== Togaram1 – TOG array regulator of axonemal microtubules protein 1 in Mus musculus ==

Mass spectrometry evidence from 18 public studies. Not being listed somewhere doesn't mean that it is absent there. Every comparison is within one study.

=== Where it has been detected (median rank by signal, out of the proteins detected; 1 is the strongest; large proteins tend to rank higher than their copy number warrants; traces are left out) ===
fetal liver HSPCs [no. 1700 of 3800 (1 study)]
embryonic cerebral cortex [no. 2600 of 5300 (1 study)]
testis [no. 3800 of 8600 (1 study)]
striatum [no. 4600 of 8800 (1 study)]
brain [no. 5300 of 8900 (4 studies, 2200 to 6700)]
IMG microglial cells [no. 5600 of 8300 (1 study)]
glomeruli [no. 6200 of 9700 (1 study)]
MIN6 cells [no. 5800 of 8300 (1 study)]

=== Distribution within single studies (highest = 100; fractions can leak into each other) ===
fractions of neural stem cells: cytosol 100, whole 47, nucleus 10

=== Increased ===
medium from Atg7 knockout adipocytes vs medium from wild type adipocytes, both on high-fat diet — medium conditioned for 24 h by gonadal white adipose tissue adipocytes from high-fat-diet-fed mice — 1.9x (n=4)
zygotene vs leptotene spermatocytes — sorted male germ cells from mouse testis — 17x (n=3)

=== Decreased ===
early pachytene vs zygotene spermatocytes — sorted male germ cells from mouse testis — 11x (n=3)
early diplotene vs late pachytene spermatocytes — sorted male germ cells from mouse testis — quantified only in Late pachytene (n=3)

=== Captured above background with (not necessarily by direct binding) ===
astrocyte TurboID pull-down vs tdTomato control pull-down, both PBS-injected — streptavidin pull-downs of biotinylated proteins from cortex of adult mice with astrocyte-specific AAV expression — quantified only in TurboID PBS (n=3)
astrocyte TurboID pull-down vs tdTomato control pull-down, both LPS-injected — streptavidin pull-downs of biotinylated proteins from cortex of adult mice with astrocyte-specific AAV expression — quantified only in TurboID LPS (n=3)
PSD95 turboID vs no turboID — streptavidin pull-downs of biotinylated proteins from mouse cortical neurons — quantified only in PSD95 turboID (n=2)
PSD95 intrabody-TurboID vs control TurboID, AppNL-G-F mice, 6 months — biotinylated proteins captured from hippocampal CA1 pyramidal neurons of mice — 2.4x (n=4)
Homer1 intrabody-TurboID vs control TurboID — biotinylated proteins captured from hippocampal CA1 pyramidal neurons of mice — 4.7x (n=4)
PSD-targeted TurboID vs no TurboID — streptavidin pull-downs from somatosensory cortex of Tlx3-Cre mice (layer 5 IT neurons) — quantified only in Tlx3 PSD (n=2)
PSD-targeted TurboID vs no TurboID — streptavidin pull-downs from somatosensory cortex of Sim1-Cre mice (layer 5 PT neurons) — quantified only in Sim1 PSD (n=2)

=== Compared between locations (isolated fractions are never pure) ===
nucleus vs whole cell input — mouse neural stem cells — 4.6x lower (n=4)
nucleus vs cytosol — mouse neural stem cells — 7.3x lower (n=4)

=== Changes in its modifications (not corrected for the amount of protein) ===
S866 phosphorylation (Q6A070): 72 h of epiblast-like cell induction vs untreated — mouse embryonic stem cells (E14TG2a) differentiated towards epiblast-like cells — quantified only in 0 min (n=4)